== Ccdc136, Coiled-coil domain containing 136 in Rattus norvegicus ==

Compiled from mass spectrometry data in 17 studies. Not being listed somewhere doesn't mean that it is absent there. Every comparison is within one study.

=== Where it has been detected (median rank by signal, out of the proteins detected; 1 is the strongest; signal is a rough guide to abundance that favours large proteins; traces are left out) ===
cultured neuronal cells | no. 350 of 6300 (1 study)
spermatids | no. 590 of 4200 (1 study)
spermatocytes | no. 820 of 4300 (1 study)
testis | no. 1200 of 4400 (2 studies, 1000 to 1300)
brain | no. 2400 of 6100 (2 studies, 1300 to 3600)
frontal cortex | no. 2500 of 5800 (2 studies, 1900 to 3100)
Sertoli cells | no. 2400 of 4400 (1 study)
neocortex | no. 2100 of 3300 (1 study)
medial amygdala | no. 2600 of 4500 (1 study)
medial prefrontal cortex | no. 2600 of 4500 (1 study)
cerebellum molecular layer | no. 2900 of 5100 (1 study)
cortical neurons | no. 2800 of 4700 (1 study)
hippocampus | no. 2900 of 5000 (6 studies, 1400 to 3300)

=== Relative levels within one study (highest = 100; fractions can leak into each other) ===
testis 100, kidney 14

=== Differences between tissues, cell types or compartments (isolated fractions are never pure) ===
Rattus norvegicus; testis vs kidney: 7.5× higher (n=4)